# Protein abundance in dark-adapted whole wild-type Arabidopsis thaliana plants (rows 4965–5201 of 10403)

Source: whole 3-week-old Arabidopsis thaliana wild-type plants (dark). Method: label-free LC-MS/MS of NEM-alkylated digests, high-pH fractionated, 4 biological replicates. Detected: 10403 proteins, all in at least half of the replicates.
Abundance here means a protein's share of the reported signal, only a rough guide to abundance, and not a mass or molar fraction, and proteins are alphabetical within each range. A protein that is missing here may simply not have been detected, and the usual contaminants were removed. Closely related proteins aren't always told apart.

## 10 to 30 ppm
Gene,Accession,Name
AAK6,Q9FJI1,Adenylate kinase isoenzyme 6 homolog
AAO3,A0A1P8AZK7,Abscisic aldehyde oxidase 3
ABCB26,Q8RY46,"ABC transporter B family member 26, chloroplastic"
ABCI11,Q8LEF6,"ABC transporter I family member 11, chloroplastic"
ACP1,P11829,"Acyl carrier protein 1, chloroplastic"
ACS10,Q9LQ10,Probable aminotransferase ACS10
AHA11,Q9LV11,"ATPase 11, plasma membrane-type"
AHK2,Q9C5U2,Histidine kinase 2
AKR4C9,Q0PGJ6,"NADPH-dependent aldo-keto reductase, chloroplastic"
ALDH3I1,A0A1P8B7C0,Aldehyde dehydrogenase
AMC1,Q7XJE6,Metacaspase-1
APK4,A0A1P8BEE5,Adenylyl-sulfate kinase
ARAD1,Q6DBG8,Probable arabinosyltransferase ARAD1
ARD3,A0A1P8AZL0,Acireductone dioxygenase
ARP4,Q84M92,Actin-related protein 4
At1g03400,A0A1P8AQW5,2-oxoglutarate (2OG) and Fe(II)-dependent oxygenase superfamily protein
At1g06500,Q8VY54,AT1G06500 protein
At1g07440,P0DKI3,Tropinone reductase homolog At1g07440
At1g13190,Q9SAF2,F3F19.21 protein
At1g15060,Q8RX69,Alpha/beta hydrolase family protein
At1g18700,A0A1P8AM27,DNAJ heat shock N-terminal domain-containing protein
At1g20670,Q9LM88,At1g20670
At1g21480,F4HY10,Exostosin family protein
At1g27020,O04551,Plant/protein
At1g29220,F4HZY1,Transcriptional regulator family protein
At1g42470,F4I9G5,Patched family protein
At1g44770,B3H607,Elongation factor
At1g52950,Q9C926,"Nucleic acid-binding, OB-fold-like protein"
At1g60080,Q9ZUI4,3'-5'-exoribonuclease family protein
At1g65280,Q0WVU7,DNAJ heat shock N-terminal domain-containing protein
At1g71080,Q9C9A0,At1g71080/F23N20_7
At1g72410,F4IDB3,COP1-interacting protein-like protein
At2g01600,Q8LBH2,Putative clathrin assembly protein At2g01600
At2g18340,A0A1P8AXM0,Late embryogenesis abundant domain-containing protein / LEA domain-containing protein
At2g19385,Q8S8S8,At2g19385
At2g27090,Q9ZVD1,At2g27090
At2g29210,A0A1P8AZU5,Splicing factor PWI domain-containing protein
At2g32850,Q8H0Z0,Protein kinase superfamily protein
At2g36480,F4IMY0,Pre-mRNA cleavage complex 2 Pcf11-like protein
At2g36580,Q9SJQ0,Pyruvate kinase
At2g38580,Q682E1,Mitochondrial ATP synthase D chain-related protein
At2g40780,F4II37,"Nucleic acid-binding, OB-fold-like protein"
At2g43110,Q8GWB4,At2g43110
At3g02420,Q9M898,AT3g02420/F16B3_5
At3g02650,P0C896,Small ribosomal subunit protein mS80 (rPPR6)
AT3G03060,Q0WVF7,P-loop containing nucleoside triphosphate hydrolases superfamily protein
At3g03150,Q84VW1,At3g03150
AT3G05100,Q9MAA9,S-adenosyl-L-methionine-dependent methyltransferases superfamily protein
At3g05670,Q9M9X2,F18C1.6 protein
At3g07565,F4JEH7,Histone H2A deubiquitinase (DUF3755)
At3g16190,Q93Z51,Probable inactive nicotinamidase At3g16190
At3g17350,F4J551,Wall-associated receptor kinase carboxy-terminal protein
At3g19120,Q9LJL8,AT3g19120/MVI11_3
At3g21950,A0A1I9LSP4,S-adenosyl-L-methionine-dependent methyltransferases superfamily protein
At3g23620,Q9LUG5,Ribosome production factor 2 homolog
At3g26085,A0A1I9LP71,CAAX amino terminal protease family protein
At3g26990,Q66GK1,At3g26990
At3g29130,F4J1T2,KxDL motif protein
At3g50380,A0A1I9LQ65,"Vacuolar protein sorting-associated protein, putative (DUF1162)"
At3g51330,A0A1I9LM46,Eukaryotic aspartyl protease family protein
At3g53100,Q0WPI9,GDSL esterase/lipase At3g53100
At3g55600,Q6NKR3,At3g55600
At4g03180,A0A1P8B3A5,rRNA-processing protein
At4g04190,A0A1P8B8X1,Transmembrane protein
AT4G11860,Q8LE63,FAM63A-like protein (DUF544)
At4g12900,Q9SV79,Gamma interferon responsive lysosomal thiol (GILT) reductase family protein
At4g13780,Q9SVN5,"Methionine--tRNA ligase, cytoplasmic"
At4g14100,Q67YC9,Uncharacterized protein At4g14100
At4g22485,A8MRQ5,Bifunctional inhibitor/lipid-transfer protein/seed storage 2S albumin superfamily protein
At4g29260,Q9M0F5,Acid phosphatase-like protein
At4g30780,Q9SUG8,ATP-dependent DNA helicase
At4g32900,F4JV77,aminoacyl-tRNA hydrolase
At4g33480,A2RVW1,At4g33480
At5g10290,C0LGT1,Probable LRR receptor-like serine/threonine-protein kinase At5g10290
At5g18800,Q8LGE7,NADH dehydrogenase [ubiquinone] 1 alpha subcomplex subunit 8-B
At5g20740,A0A1P8BFL4,Plant invertase/pectin methylesterase inhibitor superfamily protein
At5g23575,Q8VZJ5,AT5g08500/MAH20_6
AT5G26110,Q94K14,non-specific serine/threonine protein kinase
At5g35200,Q9LHS0,Putative clathrin assembly protein At5g35200
At5g39020,Q9FID6,Probable receptor-like protein kinase At5g39020
At5g46620,Q8GYV3,At5g46620
At5g56140,Q9FKT4,KH domain-containing protein At5g56140
At5g63670,Q94C60,Transcription elongation factor SPT4 homolog 2
ATATP23,A0A1I9LMH7,Mitochondrial inner membrane protease ATP23
ATFDB27,A0A2H1ZEN7,F-box protein with a domain protein
AVA-P2,A0A1P8AQP0,V-type proton ATPase proteolipid subunit
BAM2,O65258,"Beta-amylase 2, chloroplastic"
BCHC2,F4IG73,BEACH domain-containing protein C2
BGLU25,O82772,Probable inactive beta-glucosidase 25
BIO3-BIO1,B0F481,"Bifunctional dethiobiotin synthetase/7,8-diamino-pelargonic acid aminotransferase, mitochondrial"
BSK2,Q9LS26,Serine/threonine-protein kinase BSK2
BTAF1,B5BT18,TATA-binding protein-associated factor BTAF1
BZIP61,Q9M2K4,Basic leucine zipper 61
CALS10,Q9SJM0,Callose synthase 10
CDA1,O65896,Cytidine deaminase 1
CENH3,Q8RVQ9,Histone H3-like centromeric protein CENH3
CK1,Q9M9H6,Probable choline kinase 1
CKB1,F4KIZ0,Casein kinase II subunit beta
CLSY2,F4K493,SNF2 domain-containing protein CLASSY 2
COG6,Q6NMI3,Conserved oligomeric Golgi complex subunit 6
CpNIFS3,Q3E6S9,"Probable L-cysteine desulfhydrase, chloroplastic"
CRYD,Q84KJ5,"Cryptochrome DASH, chloroplastic/mitochondrial"
CSTF64,Q9M9G6,Cleavage stimulating factor 64
CYP706A5,Q9STI0,At4g12310
DIR13,Q9T017,Dirigent protein 13
DL4530C,A0A1P8B7G5,Neurofilament heavy protein
DRT102,Q05212,DNA damage-repair/toleration protein DRT102
DTX44,Q84K71,"Protein DETOXIFICATION 44, chloroplastic"
EIF4G,Q76E23,Eukaryotic translation initiation factor 4G
emb1513,Q8LG21,Copper ion transmembrane transporter
EMB1865,Q9LS51,CRS1 / YhbY (CRM) domain-containing protein
ENF2,Q66GJ0,At1g31410
ESP1,Q8VYM7,Hydroxyproline-rich glycoprotein family protein
F17J6.9,Q93XW9,cytokinin riboside 5'-monophosphate phosphoribohydrolase
F18K10.11,Q9LPP3,F18K10.11 protein
F24B22.110,Q9M389,Embryonic abundant protein-like
F3N23.27,Q9SSM0,Highly similar to receptor-like protein kinase
F4F15.330,Q94JX8,At3g52220
FH7,Q9XIE0,Formin-like protein 7
FL3,Q683C3,Auxin canalization protein (DUF828)
FTSH10,Q8VZI8,"ATP-dependent zinc metalloprotease FTSH 10, mitochondrial"
GAD4,A0A1P8AZ64,Glutamate decarboxylase
GAUT9,Q9FWA4,Probable galacturonosyltransferase 9
GEBP,Q9ASZ1,GLABROUS1 enhancer-binding protein
GET1,Q1H5D2,Protein GET1
GIP1,Q8VZS6,GBF-interacting protein 1
GLDH,Q9SU56,"L-galactono-1,4-lactone dehydrogenase, mitochondrial"
GPT,O22211,UDP-N-acetylglucosamine--dolichyl-phosphate N-acetylglucosaminephosphotransferase
GRV2,F4IVL6,DnaJ homolog subfamily C GRV2
GRXS2,Q8L8Z8,Monothiol glutaredoxin-S2
GSTF12,Q9FE46,Glutathione S-transferase F12
GSTF4,A0A1P8AMT5,glutathione transferase
GSTU21,F4IA73,Glutathione S-transferase U21
GTE5,Q8H1D7,"Transcription factor GTE5, chloroplastic"
HIPP34,Q0WV37,Heavy metal-associated isoprenylated plant protein 34
HMGB4,Q42344,High mobility group B protein 4
HSCB,Q8L7K4,Iron-sulfur cluster co-chaperone protein HscB homolog
IBR3,Q8RWZ3,Probable acyl-CoA dehydrogenase IBR3
ICR3,Q9LSS5,Interactor of constitutive active ROPs 3
IGPS,P49572,"Indole-3-glycerol phosphate synthase, chloroplastic"
IPS1,P42801,Inositol-3-phosphate synthase isozyme 1
KAT1,Q8LF48,"3-ketoacyl-CoA thiolase 1, peroxisomal"
LECRK41,O80939,L-type lectin-domain containing receptor kinase IV.1
LIR1,Q96500,"Light-regulated protein 1, chloroplastic"
LON1,P93655,"Lon protease homolog 1, mitochondrial"
LOX6,Q9CAG3,"Lipoxygenase 6, chloroplastic"
LSMT-L,Q9XI84,"[Fructose-bisphosphate aldolase]-lysine N-methyltransferase, chloroplastic"
MAB16.20,F4K2Y3,Alpha/beta-Hydrolases superfamily protein
MDF20.11,F4K4Y6,RNA-binding (RRM/RBD/RNP motifs) family protein
MED7A,Q9LYW3,Mediator of RNA polymerase II transcription subunit 7a
MFP2,Q9ZPI5,Peroxisomal fatty acid beta-oxidation multifunctional protein MFP2
MIND1,Q9MBA2,"Septum site-determining protein minD homolog, chloroplastic"
MJJ3.20,Q9FFJ9,At5g05790
MKP11.12,Q9FFI4,Protein prenylyltransferase superfamily protein
MRL7,F4JLC1,"Thioredoxin-like fold domain-containing protein MRL7, chloroplastic"
MSJ1.2,Q9FMG6,Dbj|BAA96220.1
MSJ1.22,Q9FMF1,fructose-bisphosphatase
MSR2,Q0WPA5,Protein MANNAN SYNTHESIS-RELATED 2
MTERF8,Q9FK23,"Transcription termination factor MTERF8, chloroplastic"
MTG13.11,A8MS48,Low-density receptor-like protein
MUA2.19,Q9FKL3,Kinase superfamily with octicosapeptide/Phox/Bem1p domain-containing protein
MXM12.10,Q9SD98,HXXXD-type acyl-transferase family protein
NAA20,Q8LGI8,N-terminal acetyltransferase B complex catalytic subunit NAA20
NAC084,A0A1P8BAC0,NAC domain containing protein 84
NFD2,Q9FYL8,Protein NUCLEAR FUSION DEFECTIVE 2
NFXL1,A0A1P8AVZ2,NF-X-like 1
NRPB12,Q9FLM8,"DNA-directed RNA polymerases II, IV and V subunit 12"
NRPB5A,O81098,DNA-directed RNA polymerases II and IV subunit 5A
NUF2,Q8RXJ0,Kinetochore protein NUF2 homolog
NUP93A,O22224,Nuclear pore complex protein NUP93A
OEP80,Q9C5J8,"Outer envelope protein 80, chloroplastic"
P5CSB,P54888,Delta-1-pyrroline-5-carboxylate synthase B
PAE9,B9DFR3,Pectin acetylesterase 9
PAI3,A0A1P8ATF0,phosphoribosylanthranilate isomerase
PAL3,F4JW69,Phenylalanine ammonia-lyase
PBB2,Q7DLS1,Proteasome subunit beta type-7-B
PCNA,Q9M7Q7,Proliferating cellular nuclear antigen 1
PEX11E,Q84JW1,Peroxisomal membrane protein 11E
PGDH3,Q9LT69,"D-3-phosphoglycerate dehydrogenase 3, chloroplastic"
PGL2,Q8LG70,Probable 6-phosphogluconolactonase 2
PHR1,Q94CL7,Protein PHOSPHATE STARVATION RESPONSE 1
PIM1,Q9LXU1,"Cell differentiation, Rcd1-like protein"
PLGG1,Q9FVQ4,"Plastidal glycolate/glycerate translocator 1, chloroplastic"
PME12,O48711,Probable pectinesterase/pectinesterase inhibitor 12
PPR336,Q8LE47,Small ribosomal subunit protein mS86 (rPPR1)
PTAC6,Q9XI19,"PLASTID TRANSCRIPTIONALLY ACTIVE protein 6, chloroplastic"
PYD3,Q8H183,Beta-ureidopropionase
RABA4B,Q9SMQ6,Ras-related protein RABA4b
RABD2A,P28188,Ras-related protein RABD2a
RABF2B,Q9SN68,Ras-related protein RABF2b
RABH1B,O80501,Ras-related protein RABH1b
RBP47B',Q8VXZ9,Polyadenylate-binding protein RBP47B'
RH52,Q9M2F9,DEAD-box ATP-dependent RNA helicase 52
RLP4,F4HWL3,Receptor-like protein 4
RPL27A,Q9SKX8,Large ribosomal subunit protein eL27z
RPP1C,Q8LEQ0,Large ribosomal subunit protein P1y
RTNLB8,Q9SS37,Reticulon-like protein B8
S-RBP11,Q9FFZ6,"Small RNA-binding protein 11, chloroplastic"
SAE1B-1,P0DI12,SUMO-activating enzyme subunit 1B-1
SARD4,Q9FLY0,Protein SAR DEFICIENT 4
SBE2.1,O23647,"1,4-alpha-glucan-branching enzyme 2-1, chloroplastic/amyloplastic"
SBT1.2,O64495,Subtilisin-like protease SBT1.2
SCC3,O82265,Sister-chromatid cohesion protein 3
SDH1-1,O82663,"Succinate dehydrogenase [ubiquinone] flavoprotein subunit 1, mitochondrial"
SDRA,Q9S9W2,Short-chain dehydrogenase/reductase SDRA
SEC1A,Q9LPC3,Berberine bridge enzyme-like 1
SGS3,Q9LDX1,Protein SUPPRESSOR OF GENE SILENCING 3
SHH2,Q8RWJ7,Protein SAWADEE HOMEODOMAIN HOMOLOG 2
SPS4,F4JLK2,Sucrose-phosphate synthase 4
SRFR1,F4JS25,Suppressor of RPS4-RLD 1
SRT2,Q94AQ6,NAD-dependent protein deacylase SRT2
SSL10,Q4V3D9,Protein STRICTOSIDINE SYNTHASE-LIKE 10
SSL11,P92976,Protein STRICTOSIDINE SYNTHASE-LIKE 11
T1N24.22,Q9XGZ2,Kinase family with leucine-rich repeat domain-containing protein
T7M13.16,Q9SG82,Homeodomain-like superfamily protein
TAF12,Q9SR71,Transcription initiation factor TFIID subunit 12
TBL26,O04621,Protein trichome birefringence-like 26
TFCA,O04350,Tubulin-folding cofactor A
TPLATE,F4J8D3,Protein TPLATE
TPR4,Q27GK7,Topless-related protein 4
TPS5,O23617,"Alpha,alpha-trehalose-phosphate synthase [UDP-forming] 5"
UBA2B,O80678,UBP1-associated protein 2B
UBP1C,Q9LJH8,Oligouridylate-binding protein 1C
UGT71B2,Q9LSY8,UDP-glycosyltransferase 71B2
UGT86A2,Q9ZUV0,UDP-glycosyltransferase 86A2
UPF2,F4IUX6,Regulator of nonsense transcripts UPF2
UPL1,Q8GY23,E3 ubiquitin-protein ligase UPL1
VAMP714,Q9FMR5,Vesicle-associated membrane protein 714
VASCULAR-RELATED NAC-DOMAIN 6,Q9FHC2,At5g52380
VCR,Q9LTT9,Varicose-related protein
VDAC4,Q9FKM2,Mitochondrial outer membrane protein porin 4
VHA-G2,O82629,V-type proton ATPase subunit G2
VPS28-1,O65421,Vacuolar protein sorting-associated protein 28 homolog 1
VPS28-2,Q9S9T7,Vacuolar protein sorting-associated protein 28 homolog 2
XLT2,F4K6F1,Xyloglucan galactosyltransferase XLT2
ycf4,P56788,Photosystem I assembly protein Ycf4
ZWI,F4JXM5,Kinesin-like calmodulin-binding protein (ZWICHEL)